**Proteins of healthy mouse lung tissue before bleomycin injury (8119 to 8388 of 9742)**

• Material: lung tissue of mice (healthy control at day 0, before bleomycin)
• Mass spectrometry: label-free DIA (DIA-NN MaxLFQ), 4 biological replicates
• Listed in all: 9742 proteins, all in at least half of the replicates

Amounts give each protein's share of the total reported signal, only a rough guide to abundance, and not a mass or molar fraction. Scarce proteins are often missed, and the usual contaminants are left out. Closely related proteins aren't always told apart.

• RIKEN cDNA 4930523C07 gene (4930523C07Rik) [E9Q2T4] | 3.9 ppm
• Selenocysteine insertion sequence-binding protein 2 (Secisbp2) [Q3U1C4] | 3.9 ppm
• Predicted gene 7694 (Gm7694) [J3QNH8] | 3.9 ppm
• Retinoblastoma-associated protein (Rb1) [P13405] | 3.9 ppm
• Ubiquitin carboxyl-terminal hydrolase 32 (Usp32) [F8VPZ3] | 3.9 ppm
• Multivesicular body subunit 12B (Mvb12b) [Q6KAU4] | 3.9 ppm
• ER degradation-enhancing alpha-mannosidase-like protein 1 (Edem1) [Q925U4] | 3.9 ppm
• Small nuclear ribonucleoprotein E (Snrpe) [P62305] | 3.9 ppm
• GPI ethanolamine phosphate transferase 1 (Pign) [Q9R1S3] | 3.8 ppm
• N6-Methyl-AMP deaminase (Mapda) [Q80SY6] | 3.8 ppm
• Transcription factor Dp-1 (Tfdp1) [Q08639] | 3.8 ppm
• Gap junction alpha-4 protein (Gja4) [P28235] | 3.8 ppm
• TCF3 fusion partner homolog (Tfpt) [Q3U1J1] | 3.8 ppm
• RNA-binding E3 ubiquitin-protein ligase MEX3C (Mex3c) [Q05A36] | 3.8 ppm
• Popeye domain-containing protein 1 (Popdc1) [Q9ES83] | 3.8 ppm
• Elongator complex protein 6 (Elp6) [Q8BK75] | 3.8 ppm
• V-type proton ATPase subunit d 2 (Atp6v0d2) [Q80SY3] | 3.8 ppm
• Myocyte enhancer factor 2C (Mef2c) [A0A0H2UKB6] | 3.8 ppm
• Crystallin beta-gamma domain containing 1 (Crybg1) [A0A0G2JG52] | 3.8 ppm
• Integral membrane protein GPR180 (Gpr180) [Q8BPS4] | 3.8 ppm
• NFAT activation molecule 1 (Nfam1) [Q8R4V1] | 3.8 ppm
• Transcription factor IIIB 90 kDa subunit (Brf1) [Q8CFK2] | 3.8 ppm
• Reticulon-2 (Rtn2) [O70622] | 3.8 ppm
• E3 ubiquitin-protein ligase SH3RF3 (Sh3rf3) [Q8C120] | 3.8 ppm
• RIKEN cDNA D030056L22 gene (D030056L22Rik) [Q3U2A5] | 3.8 ppm
• Protein p13 MTCP-1 (Mtcp1) [Q60945] | 3.8 ppm
• Probable ATP-dependent RNA helicase DDX52 (Ddx52) [Q8K301] | 3.8 ppm
• UPF0606 protein KIAA1549 (Kiaa1549) [Q68FD9] | 3.8 ppm
• Lysine-specific demethylase 5B (Kdm5b) [Q80Y84] | 3.8 ppm
• Coiled-coil domain-containing protein 137 (Ccdc137) [Q8R0K4] | 3.8 ppm
• Neurotrimin (Ntm) [Q99PJ0] | 3.8 ppm
• Fucose-1-phosphate guanylyltransferase (Fpgt) [G5E8F4] | 3.8 ppm
• Aromatic-L-amino-acid decarboxylase (Ddc) [O88533] | 3.8 ppm
• Inositol 1,4,5-trisphosphate receptor-interacting protein-like 1 (Itpripl1) [A2ASA8] | 3.8 ppm
• Adenylate kinase isoenzyme 6 (Ak6) [Q8VCP8] | 3.8 ppm
• Catenin alpha-3 (Ctnna3) [Q65CL1] | 3.8 ppm
• Abhydrolase domain containing 14A (Abhd14a) [E9PW22] | 3.8 ppm
• Zinc finger and BTB domain containing 21 (Zbtb21) [E9Q3R9] | 3.8 ppm
• TBC1 domain family member 9 (Tbc1d9) [Q3UYK3] | 3.8 ppm
• Neural proliferation differentiation and control protein 1 (Npdc1) [Q64322] | 3.7 ppm
• Phosphoinositide-3-kinase-interacting protein 1 (Pik3ip1) [Q7TMJ8] | 3.7 ppm
• Armadillo repeat-containing X-linked protein 2 (Armcx2) [Q6A058] | 3.7 ppm
• Fibrocystin-L (Pkhd1l1) [Q80ZA4] | 3.7 ppm
• Calcipressin-1 (Rcan1) [Q9JHG6] | 3.7 ppm
• Dynein axonemal intermediate chain 3 (Dnai3) [B2RY71] | 3.7 ppm
• Zinc finger and SCAN domain-containing protein 21 (Zscan21) [Q07231] | 3.7 ppm
• Transcriptional adapter 1 (Tada1) [Q99LM9] | 3.7 ppm
• E3 ubiquitin-protein ligase RNF130 (Rnf130) [Q8VEM1] | 3.7 ppm
• Interferon regulatory factor 5 (Irf5) [P56477] | 3.7 ppm
• Tetratricopeptide repeat protein 27 (Ttc27) [Q8CD92] | 3.7 ppm
• T-cell surface glycoprotein CD3 epsilon chain (Cd3e) [P22646] | 3.7 ppm
• Immunoglobulin kappa variable 6-23 (Igkv6-23) [A0A140T8N5] | 3.7 ppm
• RRP15-like protein (Rrp15) [Q9CYX7] | 3.7 ppm
• Folliculin-interacting protein 1 (Fnip1) [Q68FD7] | 3.7 ppm
• Grainyhead-like protein 2 homolog (Grhl2) [Q8K5C0] | 3.7 ppm
• Cytochrome P450 4A12B (Cyp4a12b) [A2A974] | 3.7 ppm
• Scinderin (Scin) [Q60604] | 3.7 ppm
• Serine/threonine-protein kinase ULK2 (Ulk2) [Q9QY01] | 3.7 ppm
• Glutathione S-transferase Mu 4 (Gstm4) [Q8R5I6] | 3.7 ppm
• Thiosulfate sulfurtransferase (rhodanese)-like domain containing 1 (Tstd1) [E9PY03] | 3.7 ppm
• Sterile alpha motif domain-containing protein 1 (Samd1) [D3YXK1] | 3.7 ppm
• UPF0561 protein C2orf68 homolog (Q149G0) | 3.7 ppm
• Oxysterols receptor LXR-beta (Nr1h2) [Q60644] | 3.7 ppm
• Nuclear factor of activated T-cells, cytoplasmic 4 (Nfatc4) [Q8K120] | 3.7 ppm
• HMG box domain containing 4 (Hmgxb4) [Q80Y32] | 3.7 ppm
• Multiple C2 and transmembrane domain-containing protein 1 (Mctp1) [E9PV86] | 3.7 ppm
• Pseudouridylate synthase PUS7L (Pus7l) [Q8CE46] | 3.7 ppm
• Heparan-sulfate 6-O-sulfotransferase 1 (Hs6st1) [Q9QYK5] | 3.7 ppm
• Kinesin-like protein KIF27 (Kif27) [Q7M6Z4] | 3.7 ppm
• Phospholipase ABHD3 (Abhd3) [Q91ZH7] | 3.7 ppm
• GRB2-related adaptor protein 2 (Grap2) [O89100] | 3.7 ppm
• Family with sequence similarity 81, member B (Fam81b) [A0A140LI28] | 3.7 ppm
• Olfactomedin-like protein 2B (Olfml2b) [Q3V1G4] | 3.7 ppm
• Transcription factor GATA-6 (Gata6) [Q61169] | 3.7 ppm
• Nck-associated protein 5-like (Nckap5l) [Q6GQX2] | 3.7 ppm
• Sphingomyelin synthase-related protein 1 (Samd8) [Q9DA37] | 3.7 ppm
• Guanine nucleotide exchange protein SMCR8 (Smcr8) [Q3UMB5] | 3.7 ppm
• Bifunctional peptidase and arginyl-hydroxylase JMJD5 (Kdm8) [Q9CXT6] | 3.7 ppm
• Zinc finger and BTB domain containing 10 (Zbtb10) [E9Q8X5] | 3.7 ppm
• Protein Daple (Ccdc88c) [Q6VGS5] | 3.7 ppm
• Immunoglobulin kappa variable 6-17 (Igkv6-17) [A0A140T8Q3] | 3.7 ppm
• DCN1-like protein 4 (Dcun1d4) [Q8CCA0] | 3.7 ppm
• ELL-associated factor 1 (Eaf1) [Q9D4C5] | 3.7 ppm
• Proteoglycan 4 (Prg4) [Q9JM99] | 3.7 ppm
• Actin-related protein 6 (Actr6) [Q9D864] | 3.7 ppm
• Immunoglobulin heavy variable V10-3 (Ighv10-3) [A0A075B5T6] | 3.7 ppm
• IQ motif and ubiquitin-like domain-containing protein (Iqub) [Q8CDK3] | 3.7 ppm
• Putative malate dehydrogenase 1B (Mdh1b) [Q5F204] | 3.7 ppm
• Constitutive coactivator of peroxisome proliferator-activated receptor gamma (Fam120b) [Q6RI63] | 3.7 ppm
• Caspase recruitment domain family, member 6 (Card6) [E9PWH2] | 3.7 ppm
• Intraflagellar transport protein 27 homolog (Ift27) [Q9D0P8] | 3.7 ppm
• TELO2-interacting protein 2 (Tti2) [Q8BGV4] | 3.6 ppm
• Dehydrogenase/reductase SDR family member 7C (Dhrs7c) [Q8CHS7] | 3.6 ppm
• Pre-B-cell leukemia transcription factor 2 (Pbx2) [O35984] | 3.6 ppm
• Protein FAM32A (Fam32a) [Q9CR80] | 3.6 ppm
• G protein-coupled receptor kinase 3 (Grk3) [Q3UYH7] | 3.6 ppm
• Attractin (Atrn) [Q9WU60] | 3.6 ppm
• Leukocyte immunoglobulin-like receptor subfamily B member 4A (Lilrb4a) [Q64281] | 3.6 ppm
• ADP-ribosylation factor-like protein 5B (Arl5b) [Q9D4P0] | 3.6 ppm
• Beta-chimaerin (Chn2) [Q80XD1] | 3.6 ppm
• Pseudouridylate synthase TRUB1 (Trub1) [Q8C0D0] | 3.6 ppm
• Arf-GAP with Rho-GAP domain, ANK repeat and PH domain-containing protein 2 (Arap2) [Q8BZ05] | 3.6 ppm
• Protein sprouty homolog 1 (Spry1) [Q9QXV9] | 3.6 ppm
• rRNA-processing protein UTP23 homolog (Utp23) [Q9CX11] | 3.6 ppm
• m7GpppN-mRNA hydrolase (Dcp2) [Q9CYC6] | 3.6 ppm
• Nucleolar protein 12 (Nol12) [Q8BG17] | 3.6 ppm
• Protein-lysine N-trimethyltransferase SMYD5 (Smyd5) [Q3TYX3] | 3.6 ppm
• AP1AR (Ap1ar) [E9PYF7] | 3.6 ppm
• fMet-Leu-Phe receptor (Fpr1) [P33766] | 3.6 ppm
• Serine/threonine-protein phosphatase 6 regulatory ankyrin repeat subunit A (Ankrd28) [Q505D1] | 3.6 ppm
• Genetic suppressor element 1 (Gse1) [Q3U3C9] | 3.6 ppm
• Phosphorylase b kinase gamma catalytic chain, skeletal muscle/heart isoform (Phkg1) [P07934] | 3.6 ppm
• Zinc finger protein 385A (Znf385a) [Q8VD12] | 3.6 ppm
• rRNA N(6)-adenosine-methyltransferase ZCCHC4 (Zcchc4) [Q8BKW4] | 3.6 ppm
• BRCA1-A complex subunit Abraxas 1 (Abraxas1) [Q8BPZ8] | 3.6 ppm
• Y+L amino acid transporter 2 (Slc7a6) [Q8BGK6] | 3.6 ppm
• LysM and putative peptidoglycan-binding domain-containing protein 1 (Lysmd1) [Q9D0E3] | 3.6 ppm
• Homer protein homolog 1 (Homer1) [Q9Z2Y3] | 3.6 ppm
• Spermatogenesis associated 6-like protein (Spata6l) [B2RV46] | 3.6 ppm
• Proline and serine-rich protein 2 (Proser2) [Q8C5R2] | 3.6 ppm
• E3 ubiquitin-protein ligase TRIM35 (Trim35) [Q8C006] | 3.6 ppm
• Nuclear receptor subfamily 2 group C member 1 (Nr2c1) [Q505F1] | 3.6 ppm
• Deoxyuridine 5'-triphosphate nucleotidohydrolase (Dut) [Q9CQ43] | 3.6 ppm
• Nuclear receptor-binding factor 2 (Nrbf2) [Q8VCQ3] | 3.6 ppm
• Cyclic AMP-dependent transcription factor ATF-6 beta (Atf6b) [O35451] | 3.6 ppm
• ATP-binding cassette sub-family A member 6 (Abca6) [Q8K441] | 3.6 ppm
• Tetratricopeptide repeat protein 17 (Ttc17) [E9PVB5] | 3.6 ppm
• Erythroid differentiation-related factor 1 (Edrf1) [Q6GQV7] | 3.6 ppm
• Centrosome-associated protein 350 (Cep350) [E9Q309] | 3.6 ppm
• Probable RNA-binding protein EIF1AD (Eif1ad) [Q3THJ3] | 3.6 ppm
• Cerebellar degeneration-related protein 2-like (Cdr2l) [A2A6T1] | 3.6 ppm
• Retinol dehydrogenase 12 (Rdh12) [Q8BYK4] | 3.6 ppm
• Interferon regulatory factor 2 (Irf2) [P23906] | 3.6 ppm
• Calcium-activated chloride channel regulator 3A-1 (Clca3a1) [Q9QX15] | 3.6 ppm
• Dual specificity protein phosphatase 13A (Dusp13a) [Q6B8I0] | 3.6 ppm
• PGC-1 and ERR-induced regulator in muscle protein 1 (Perm1) [Q149B8] | 3.6 ppm
• Transforming growth factor beta regulator 1 (Tbrg1) [Q3UB74] | 3.6 ppm
• Exostosin-1 (Ext1) [P97464] | 3.6 ppm
• Polyhomeotic-like protein 1 (Phc1) [Q64028] | 3.6 ppm
• Cytokine receptor-like factor 1 (Crlf1) [Q9JM58] | 3.5 ppm
• DNA excision repair protein ERCC-1 (Ercc1) [P07903] | 3.5 ppm
• Replication termination factor 2 (Rtf2) [Q99K95] | 3.5 ppm
• Ran-binding protein 6 (Ranbp6) [Q8BIV3] | 3.5 ppm
• ADP-ribosylation factor-related protein 1 (Arfrp1) [Q8BXL7] | 3.5 ppm
• Beta-secretase 2 (Bace2) [Q9JL18] | 3.5 ppm
• Inositol-trisphosphate 3-kinase C (Itpkc) [Q7TS72] | 3.5 ppm
• SH3 domain-containing protein 21 (Sh3d21) [Q7TSG5] | 3.5 ppm
• Schlafen family member 1 (Slfn1) [Q9Z0I7] | 3.5 ppm
• Isochorismatase domain-containing protein 2A (Isoc2a) [P85094] | 3.5 ppm
• Protein sprouty homolog 4 (Spry4) [Q9WTP2] | 3.5 ppm
• Iodotyrosine deiodinase 1 (Iyd) [Q9DCX8] | 3.5 ppm
• Fc receptor-like A (Fcrla) [Q920A9] | 3.5 ppm
• GTP-binding protein Di-Ras2 (Diras2) [Q5PR73] | 3.5 ppm
• Synaptogyrin-3 (Syngr3) [Q8R191] | 3.5 ppm
• tRNA-specific adenosine deaminase 1 (Adat1) [Q9JHI2] | 3.5 ppm
• Beta-1,4-galactosyltransferase 5 (B4galt5) [Q9JMK0] | 3.5 ppm
• ER lumen protein-retaining receptor 3 (Kdelr3) [Q8R1L4] | 3.5 ppm
• Zinc finger and BTB domain-containing protein 14 (Zbtb14) [Q08376] | 3.5 ppm
• Immunoglobulin kappa chain variable 6-29 (Igkv6-20) [A0A0G2JEI6] | 3.5 ppm
• 2'-5'-oligoadenylate synthase-like protein 1 (Oasl1) [Q8VI94] | 3.5 ppm
• Solute carrier family 15 member 2 (Slc15a2) [Q9ES07] | 3.5 ppm
• E3 ubiquitin-protein ligase TRIM41 (Trim41) [Q5NCC3] | 3.5 ppm
• Protein TASOR 2 (Tasor2) [Q5DTT3] | 3.5 ppm
• PHD finger protein 12 (Phf12) [Q5SPL2] | 3.5 ppm
• Leiomodin-2 (Lmod2) [Q3UHZ5] | 3.5 ppm
• Splicing factor YJU2 (Yju2) [Q9D6J3] | 3.5 ppm
• Angiotensin-converting enzyme 2 (Ace2) [Q8R0I0] | 3.5 ppm
• Dysbindin (Dtnbp1) [Q91WZ8] | 3.5 ppm
• 18S rRNA (guanine-N(7))-methyltransferase (Bud23) [Q9CY21] | 3.5 ppm
• Uncharacterized protein (1810030O07Rik) [A2BDN9] | 3.5 ppm
• Monocarboxylate transporter 8 (Slc16a2) [O70324] | 3.5 ppm
• Cyclin-L2 (Ccnl2) [Q9JJA7] | 3.5 ppm
• Choline/ethanolamine transporter FLVCR1 (Flvcr1) [B2RXV4] | 3.5 ppm
• Serine-rich coiled-coil domain-containing protein 1 (Ccser1) [Q8C0C4] | 3.5 ppm
• Retroelement silencing factor 1 (Resf1) [Q5DTW7] | 3.5 ppm
• MYCBP-associated protein (Mycbpap) [Q5SUV2] | 3.5 ppm
• Coiled-coil alpha-helical rod protein 1 (Cchcr1) [Q8K2I2] | 3.5 ppm
• Acyl-coenzyme A synthetase ACSM3, mitochondrial (Acsm3) [Q3UNX5] | 3.5 ppm
• Granulocyte-macrophage colony-stimulating factor receptor subunit alpha (Csf2ra) [Q00941] | 3.5 ppm
• Multiple inositol polyphosphate phosphatase 1 (Minpp1) [Q9Z2L6] | 3.5 ppm
• ABC-type organic anion transporter ABCA8A (Abca8a) [Q8K442] | 3.5 ppm
• CD99 antigen-like protein 2 (Cd99l2) [Q8BIF0] | 3.5 ppm
• Gem-associated protein 2 (Gemin2) [Q9CQQ4] | 3.5 ppm
• Zinc finger protein 526 (Znf526) [Q8BI66] | 3.4 ppm
• Mitochondrial glutathione transporter SLC25A40 (Slc25a40) [Q8BGP6] | 3.4 ppm
• Non-homologous end-joining factor 1 (Nhej1) [Q3KNJ2] | 3.4 ppm
• Protein FAM117B (Fam117b) [Q3U3E2] | 3.4 ppm
• Collagen triple helix repeat-containing protein 1 (Cthrc1) [Q9D1D6] | 3.4 ppm
• Linker for activation of T-cells family member 1 (Lat) [O54957] | 3.4 ppm
• Leucine-rich repeat-containing protein 71 (Lrrc71) [Q9D3W5] | 3.4 ppm
• Cytochrome b-c1 complex subunit 6, mitochondrial (Uqcrh) [P99028] | 3.4 ppm
• T-complex protein 11 (Tcp11) [Q01755] | 3.4 ppm
• Malignant fibrous histiocytoma-amplified sequence 1 homolog (Mfhas1) [Q3V1N1] | 3.4 ppm
• Cadherin domain-containing protein (Pcdhga5) [Q8C924] | 3.4 ppm
• 2-hydroxyacyl-CoA lyase 1 (Hacl1) [Q9QXE0] | 3.4 ppm
• GTP-binding protein GEM (Gem) [P55041] | 3.4 ppm
• WD repeat-containing protein WRAP73 (Wrap73) [Q9JM98] | 3.4 ppm
• Suppressor of cytokine signaling 2 (Socs2) [O35717] | 3.4 ppm
• Ligand of Numb protein X 2 (Lnx2) [Q91XL2] | 3.4 ppm
• Guanine nucleotide exchange factor MSS4 (Rabif) [Q91X96] | 3.4 ppm
• NHS-like protein 1 (Nhsl1) [Q8CAF4] | 3.4 ppm
• ZZ-type zinc finger-containing protein 3 (Zzz3) [Q6KAQ7] | 3.4 ppm
• Histone-lysine N-methyltransferase PRDM16 (Prdm16) [A2A935] | 3.4 ppm
• Kelch repeat and BTB domain-containing protein 4 (Kbtbd4) [Q8R179] | 3.4 ppm
• Cadherin-16 (Cdh16) [O88338] | 3.4 ppm
• Neuralized-like protein 4 (Neurl4) [Q5NCX5] | 3.4 ppm
• Protein strawberry notch homolog 2 (Sbno2) [Q7TNB8] | 3.4 ppm
• H(+)/Cl(-) exchange transporter 3 (Clcn3) [P51791] | 3.4 ppm
• Tetratricopeptide repeat domain 13 (Ttc13) [A0A1L1SSC7] | 3.4 ppm
• Small glutamine-rich tetratricopeptide repeat-containing protein beta (Sgtb) [Q8VD33] | 3.4 ppm
• Afadin- and alpha-actinin-binding protein (Ssx2ip) [Q8VC66] | 3.4 ppm
• WD repeat-containing protein 54 (Wdr54) [Q9R0D8] | 3.4 ppm
• Amino acid permease/ SLC12A domain-containing protein (Q8C6Y2) | 3.4 ppm
• Leucine-rich repeat-containing protein 23 (Lrrc23) [O35125] | 3.4 ppm
• Sestrin-3 (Sesn3) [Q9CYP7] | 3.4 ppm
• Platelet glycoprotein Ib beta chain (Gp1bb) [P56400] | 3.4 ppm
• Adenylate cyclase type 8 (Adcy8) [P97490] | 3.4 ppm
• Cilia- and flagella-associated protein 43 (Cfap43) [E9Q7R9] | 3.4 ppm
• MRG/MORF4L-binding protein (Mrgbp) [Q9DAT2] | 3.4 ppm
• CXXC-type zinc finger protein 5 (Cxxc5) [Q91WA4] | 3.4 ppm
• Dynein regulatory complex subunit 7 (Drc7) [Q6V3W6] | 3.4 ppm
• RNA-binding region-containing protein 3 (Rnpc3) [Q3UZ01] | 3.4 ppm
• Protein eva-1 homolog A (Eva1a) [Q91WM6] | 3.4 ppm
• Claudin-10 (Cldn10) [Q9Z0S6] | 3.4 ppm
• PH domain leucine-rich repeat-containing protein phosphatase 2 (Phlpp2) [Q8BXA7] | 3.4 ppm
• ARL14 effector protein (Arl14ep) [Q8BIX3] | 3.4 ppm
• Fas-binding factor 1 (Fbf1) [A2A870] | 3.4 ppm
• Cytidine deaminase (Cda) [P56389] | 3.4 ppm
• Nuclear envelope integral membrane protein 2 (Nemp2) [Q8CB65] | 3.4 ppm
• Tyrosine-protein kinase FRK (Frk) [Q922K9] | 3.4 ppm
• PWWP domain-containing protein 2B (Pwwp2b) [E9Q9M8] | 3.4 ppm
• Metaxin (Mtx3) [D3YTP3] | 3.4 ppm
• Beta-1,4-galactosyltransferase 4 (B4galt4) [Q9JJ04] | 3.4 ppm
• Centrosomal protein of 83 kDa (Cep83) [Q9D5R3] | 3.4 ppm
• Zinc finger protein 362 (Zfp362) [B1ASA5] | 3.4 ppm
• Uncharacterized aarF domain-containing protein kinase 5 (Adck5) [Q80V03] | 3.4 ppm
• Receptor-interacting serine/threonine-protein kinase 4 (Ripk4) [Q9ERK0] | 3.4 ppm
• DNA replication complex GINS protein SLD5 (Gins4) [Q99LZ3] | 3.3 ppm
• Beta-galactosidase-1-like protein 2 (Glb1l2) [Q3UPY5] | 3.3 ppm
• RIB43A-like with coiled-coils protein 1 (Ribc1) [Q9D0B8] | 3.3 ppm
• Capping protein-inhibiting regulator of actin dynamics (Cracd) [Q5PR69] | 3.3 ppm
• Protein phosphatase 1D (Ppm1d) [Q9QZ67] | 3.3 ppm
• Cell adhesion molecule 2 (Cadm2) [Q8BLQ9] | 3.3 ppm
• COMM domain-containing protein 10 (Commd10) [Q8JZY2] | 3.3 ppm
• Potassium channel tetramerisation domain containing 14 (Kctd14) [A0A0U1RNG7] | 3.3 ppm
• Cyclin-dependent kinase 10 (Cdk10) [Q3UMM4] | 3.3 ppm
• Tyrosine-protein phosphatase non-receptor type 18 (Ptpn18) [Q61152] | 3.3 ppm
• U3 small nucleolar RNA-associated protein NOL7 (Nol7) [Q9D7Z3] | 3.3 ppm
• E3 ISG15--protein ligase Herc6 (Herc6) [F2Z461] | 3.3 ppm
• Protein ILRUN (Ilrun) [Q3TT38] | 3.3 ppm
• Ornithine transcarbamylase, mitochondrial (Otc) [P11725] | 3.3 ppm
• Protein SLFN14 (Slfn14) [V9GXG1] | 3.3 ppm
• Dynein regulatory complex subunit 3 (Drc3) [Q9D5E4] | 3.3 ppm
• 2'-5'-oligoadenylate synthase 2 (Oas2) [E9Q9A9] | 3.3 ppm
• Hepatocyte growth factor-like protein (Mst1) [P26928] | 3.3 ppm
• Protein MIX23 (Mix23) [Q8R3Q6] | 3.3 ppm
• Exocyst complex component 3-like protein (Exoc3l1) [Q8BI71] | 3.3 ppm
• F-box/LRR-repeat protein 3 (Fbxl3) [Q8C4V4] | 3.3 ppm
• EGF-like repeat and discoidin I-like domain-containing protein 3 (Edil3) [O35474] | 3.3 ppm
• Kazrin (Kazn) [Q69ZS8] | 3.3 ppm
• Protein tweety homolog 2 (Ttyh2) [Q3TH73] | 3.3 ppm
• Centrosomal protein CCDC61 (Ccdc61) [Q3UJV1] | 3.3 ppm
• Probable E3 ubiquitin-protein ligase DTX2 (Dtx2) [Q8R3P2] | 3.3 ppm
• Nuclear receptor ROR-alpha (Rora) [P51448] | 3.3 ppm
• Hepatocyte growth factor (Hgf) [Q08048] | 3.3 ppm
• Serine/threonine-protein kinase MAK (Mak) [Q04859] | 3.3 ppm
• Zinc finger matrin-type protein 1 (Zmat1) [Q3V0C1] | 3.3 ppm
• Protein O-mannose kinase (Pomk) [Q3TUA9] | 3.3 ppm
• Cyclin-L1 (Ccnl1) [Q52KE7] | 3.3 ppm
• Ankyrin repeat domain-containing protein 42 (Ankrd42) [Q3V096] | 3.3 ppm